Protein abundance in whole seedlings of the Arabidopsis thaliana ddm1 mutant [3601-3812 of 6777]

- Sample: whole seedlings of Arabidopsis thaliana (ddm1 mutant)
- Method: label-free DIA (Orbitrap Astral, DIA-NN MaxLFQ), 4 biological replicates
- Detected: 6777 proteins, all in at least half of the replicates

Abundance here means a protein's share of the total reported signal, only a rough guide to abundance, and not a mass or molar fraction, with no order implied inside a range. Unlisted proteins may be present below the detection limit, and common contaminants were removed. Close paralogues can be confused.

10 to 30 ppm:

| gene | description |
| --- | --- |
| AATP2 | ADP,ATP carrier protein 2, chloroplastic |
| ABC1K3 | Protein ACTIVITY OF BC1 COMPLEX KINASE 3, chloroplastic |
| ABCG11 | ABC transporter G family member 11 |
| ABCG32 | ABC transporter G family member 32 |
| ABH1 | Nuclear cap-binding protein subunit 1 |
| ACD321 | Alpha-crystallin domain 32.1 |
| AL4 | PHD finger protein ALFIN-LIKE 4 |
| AOC1 | Allene oxide cyclase 1, chloroplastic |
| APUM6 | Pumilio homolog 6, chloroplastic |
| ARPN | Basic blue protein |
| At1g02335 | Germin-like protein subfamily 2 member 2 |
| At1g04040 | At1g04040/F21M11_2 |
| At1g10310 | NADPH-dependent pterin aldehyde reductase |
| At1g16790 | At1g16790 |
| At1g16860 | Uncharacterized membrane protein At1g16860 |
| At1g18440 | Peptidyl-tRNA hydrolase, chloroplastic |
| At1g21900 | Transmembrane emp24 domain-containing protein p24delta5 |
| At1g23130 | At1g23130/T26J12_10 |
| At1g26160 | 5'-deoxynucleotidase |
| At1g27385 | Phosphoribosylformylglycinamidine synthase |
| At1g29470 | Probable methyltransferase PMT24 |
| At1g44770 | At1g44770 |
| At1g60070 | AP-1 complex subunit gamma-2 |
| At1g68300 | Adenine nucleotide alpha hydrolases-like superfamily protein |
| At1g69460 | Transmembrane emp24 domain-containing protein p24delta10 |
| At1g77330 | 1-aminocyclopropane-1-carboxylate oxidase 5 |
| At2g25670 | Expressed protein |
| At2g33220 | NADH dehydrogenase [ubiquinone] 1 alpha subcomplex subunit 13-B |
| At2g37230 | Large ribosomal subunit protein mL102 (rPPR5) |
| At2g37990 | Ribosome biogenesis regulatory protein homolog |
| At2g43630 | Nucleusenvelope protein |
| At2g47010 | At2g47010/F14M4.16 |
| At3g01800 | Ribosome-recycling factor, chloroplastic |
| At3g01850 | Ribulose-phosphate 3-epimerase |
| At3g02740 | Eukaryotic aspartyl protease family protein |
| At3g04010 | glucan endo-1,3-beta-D-glucosidase |
| At3g19340 | Aminopeptidase (DUF3754) |
| At3g51130 | PHAF1 protein At3g51130 |
| At3g52390 | At3g52390 |
| At3g57790 | Pectin lyase-like superfamily protein |
| At3g60930 | Uncharacterized protein At3g60930, chloroplastic |
| At3g61080 | Protein-ribulosamine 3-kinase, chloroplastic |
| At4g01897 | At4g01897 |
| At4g02470 | AAA-type ATPase family protein |
| At4g03120 | U1 small nuclear ribonucleoprotein C |
| At4g03200 | Catalytics |
| At4g11060 | Single-stranded DNA-binding protein, mitochondrial |
| At4g16580 | Probable protein phosphatase 2C 55 |
| At4g16800 | Probable enoyl-CoA hydratase 2, mitochondrial |
| At4g20720 | Dentin sialophosphoprotein-like protein |
| At4g22350 | Ubiquitin C-terminal hydrolases superfamily protein |
| At4g26480 | KH domain-containing protein At4g26480 |
| At4g28990 | RNA-binding protein-like protein |
| At4g29270 | Acid phosphatase-like protein |
| At4g29690 | Alkaline-phosphatase-like family protein |
| At4g29700 | Alkaline-phosphatase-like family protein |
| At4g31140 | Glucan endo-1,3-beta-glucosidase 5 |
| At4g31790 | Probable diphthine methyl ester synthase |
| At4g33740 | Myb-like protein X |
| At4g36390 | CDK5RAP1-like protein |
| At5g01210 | AT5g01210/F7J8_190 |
| At5g02740 | At5g02740 |
| At5g14240 | Thioredoxin superfamily protein |
| At5g22040 | At5g22040 |
| At5g25070 | Neurofilament light protein |
| At5g40420 | Oleosin 21.2 kDa |
| At5g58800 | Probable NAD(P)H dehydrogenase (quinone) FQR1-like 3 |
| At5g66090 | Cell wall integrity/stress response component |
| BAM1 | Beta-amylase 1, chloroplastic |
| BAM2 | Beta-amylase 2, chloroplastic |
| BGLU25 | Probable inactive beta-glucosidase 25 |
| BGLU42 | Beta-glucosidase 42 |
| BLP2 | Putative acetyl-CoA carboxylase biotin-containing subunit |
| BSK1 | Serine/threonine-protein kinase BSK1 |
| C7A10.170 | At4g37190 |
| CASP | Protein CASP |
| CBSCBSPB3 | CBS domain-containing protein CBSCBSPB3 |
| CDC25 | Dual specificity phosphatase Cdc25 |
| CHI-B | Basic endochitinase B |
| ChlADR2 | NADPH-dependent aldehyde reductase 2, chloroplastic |
| CM1 | Chorismate mutase 1, chloroplastic |
| CML14 | Probable calcium-binding protein CML14 |
| COSY | Anthranilate N-hydroxycinnamoyl/benzoyltransferase, putative |
| CRK2 | Cysteine-rich receptor-like protein kinase 2 |
| CRR41 | Protein CHLORORESPIRATORY REDUCTION 41, chloroplastic |
| CYP18-1 | Peptidyl-prolyl cis-trans isomerase CYP18-1 |
| CYP65 | Peptidyl-prolyl cis-trans isomerase CYP65 |
| CYP72A11 | Cytochrome P450 72A11 |
| DCI1 | Delta(3,5)-Delta(2,4)-dienoyl-CoA isomerase, peroxisomal |
| DDL | FHA domain-containing protein DDL |
| DIR14 | Dirigent protein 14 |
| DL3505W | At4g14930 |
| dl4665w | L-lactate dehydrogenase |
| EBM | Mannosylglycoprotein endo-beta-mannosidase |
| EBP2 | Probable rRNA-processing protein EBP2 homolog |
| ECT8 | YTH domain-containing family protein |
| EMB3120 | Uncharacterized protein At3g14900 |
| EMB506 | Ankyrin repeat domain-containing protein EMB506, chloroplastic |
| F17O14.7 | AT3g08600/F17O14_7 |
| F24K9.17 | Small nuclear ribonucleoprotein G |
| F3A4.70 | At3g49990 |
| FIP37 | FKBP12-interacting protein of 37 kDa |
| FIPS5 | FIP1[V]-like protein |
| FLA16 | Fasciclin-like arabinogalactan protein 16 |
| FMOGS-OX5 | Flavin-containing monooxygenase FMO GS-OX5 |
| FPP4 | Filament-like plant protein 4 |
| FTSH3 | ATP-dependent zinc metalloprotease FTSH 3, mitochondrial |
| FYPP3 | Phytochrome-associated serine/threonine-protein phosphatase 3 |
| GALAK | Galacturonokinase |
| GPX8 | Probable glutathione peroxidase 8 |
| GRH1 | GRR1-like protein 1 |
| GSTZ1 | Glutathione S-transferase Z1 |
| HAG1 | Histone acetyltransferase GCN5 |
| HAG2 | Histone acetyltransferase type B catalytic subunit |
| HFLX | GTP-binding protein, HflX |
| HOP3 | Hsp70-Hsp90 organizing protein 3 |
| IBR3 | Probable acyl-CoA dehydrogenase IBR3 |
| IDN2 | Protein INVOLVED IN DE NOVO 2 |
| JMJ30 | Lysine-specific demethylase JMJ30 |
| JOX2 | Jasmonate-induced oxygenase 2 |
| KAKU4 | Protein KAKU4 |
| KCS19 | 3-ketoacyl-CoA synthase 19 |
| KIN13B | Kinesin-like protein KIN-13B |
| LEA25 | Late embryogenesis abundant domain-containing protein / LEA domain-containing protein |
| LETM2 | Mitochondrial proton/calcium exchanger protein |
| LIP5 | Protein HOMOLOG OF MAMMALIAN LYST-INTERACTING PROTEIN 5 |
| LKR/SDH | Alpha-aminoadipic semialdehyde synthase |
| LRX5 | Leucine-rich repeat extensin-like protein 5 |
| LSM6B | Sm-like protein LSM36B |
| LTI65 | Low-temperature-induced 65 kDa protein |
| MCM3 | DNA replication licensing factor MCM3 |
| MCO15.16 | At5g55210 |
| MEE14 | CCG-binding protein 1 |
| MES16 | pFDCC methylesterase MES16 |
| MGD1 | Monogalactosyldiacylglycerol synthase 1, chloroplastic |
| Mge1 | GrpE protein homolog 1, mitochondrial |
| MLP2 | Major latex homologue type2 |
| MNB8.13 | Large ribosomal subunit protein bL9c |
| MOCS3 | Adenylyltransferase and sulfurtransferase MOCS3 |
| MOP10.2 | AT5g05480/MOP10_2 |
| MORF6 | Multiple organellar RNA editing factor 6, mitochondrial |
| MSL1 | Mechanosensitive ion channel protein 1, mitochondrial |
| MSN9.9 | At5g40190 |
| MTI20.21 | 26S proteasome regulatory subunit |
| NADK2 | NAD kinase 2, chloroplastic |
| ndhN | NAD(P)H-quinone oxidoreductase subunit N, chloroplastic |
| NDK4 | Nucleoside diphosphate kinase IV, chloroplastic/mitochondrial |
| NFD3 | Small ribosomal subunit protein uS11m |
| NOT1 | Transcription regulator |
| NRPD3B | DNA-directed RNA polymerases IV and V subunit 3B |
| NUP155 | Nuclear pore complex protein NUP155 |
| OEP40 | Uncharacterized protein At3g57990 |
| PAO | Pheophorbide a oxygenase, chloroplastic |
| PAS2 | Very-long-chain (3R)-3-hydroxyacyl-CoA dehydratase PASTICCINO 2 |
| PDCD5 | At1g29850/F1N18_19 |
| PDF2.2 | Defensin-like protein 2 |
| PER50 | Peroxidase 50 |
| PFD6 | Prefoldin subunit 6 |
| PFK4 | ATP-dependent 6-phosphofructokinase 4, chloroplastic |
| PMAT1 | Phenolic glucoside malonyltransferase 1 |
| PME51 | Probable pectinesterase/pectinesterase inhibitor 51 |
| PRP31 | U4/U6 small nuclear ribonucleoprotein Prp31 homolog |
| PUMY | Pseudouridine-5'-phosphate glycosidase |
| PUX7 | Plant UBX domain-containing protein 7 |
| PYL2 | Abscisic acid receptor PYL2 |
| RABD1 | Ras-related protein RABD1 |
| RABE1C | Ras-related protein RABE1c |
| RAD52-1 | DNA repair RAD52-like protein 1, mitochondrial |
| RDL2 | Probable cysteine protease RDL2 |
| RER1B | Protein RER1B |
| RH42 | DEAD-box ATP-dependent RNA helicase 42 |
| RH51 | DEAD-box ATP-dependent RNA helicase 51 |
| RMD5 | Protein RMD5 homolog |
| RPS11B | Small ribosomal subunit protein uS17y |
| RPS29A | Small ribosomal subunit protein uS14z/uS14y/uS14x |
| S-ACP-DES5 | Stearoyl-[acyl-carrier-protein] 9-desaturase 5, chloroplastic |
| SAE1A | SUMO-activating enzyme subunit 1A |
| SBT2.1 | Subtilisin-like protease SBT2.1 |
| SEC10b | Exocyst complex component SEC10b |
| SF1 | Splicing factor-like protein 1 |
| SFR2 | Galactolipid galactosyltransferase SFR2, chloroplastic |
| SGT1A | Protein SGT1 homolog A |
| SLY1 | SEC1 family transport protein SLY1 |
| STP1 | Sugar transport protein 1 |
| STR15 | Rhodanese-like domain-containing protein 15, chloroplastic |
| T24C20_20 | AT3G48140 protein |
| T32M21_200 | AT5g04600/T32M21_200 |
| TAR2 | Tryptophan aminotransferase-related protein 2 |
| TAT | Tyrosine aminotransferase |
| TGH | G patch domain-containing protein TGH |
| TIC | Protein TIME FOR COFFEE |
| TIM23-2 | Mitochondrial import inner membrane translocase subunit TIM23-2 |
| TMN9 | Transmembrane 9 superfamily member 9 |
| TOL6 | TOM1-like protein 6 |
| TPS9 | Probable alpha,alpha-trehalose-phosphate synthase [UDP-forming] 9 |
| TRM4B | S-adenosyl-L-methionine-dependent methyltransferases superfamily protein |
| TRZ2 | tRNase Z TRZ2, chloroplastic |
| TT10 | Laccase-15 |
| UBC36 | Ubiquitin-conjugating enzyme E2 36 |
| UBP1B | Oligouridylate-binding protein 1B |
| UGT71B1 | UDP-glycosyltransferase 71B1 |
| UGT71C1 | Flavonol 3-O-glucosyltransferase UGT71C1 |
| UGT85A1 | UDP-glycosyltransferase 85A1 |
| UKL2 | Uridine/cytidine kinase UKL1, chloroplastic |
| UKL4 | Uridine kinase-like protein 4 |
| VPS39 | Vacuolar sorting protein 39 |
| VTI12 | Vesicle transport v-SNARE 12 |
| WPP1 | WPP domain-containing protein 1 |
| XK1 | D-ribulose kinase |
| YAO | U3 snoRNP-associated protein-like YAO |
| YUP8H12.12 | At1g05270 |
| ZHD9 | Zinc-finger homeodomain protein 9 |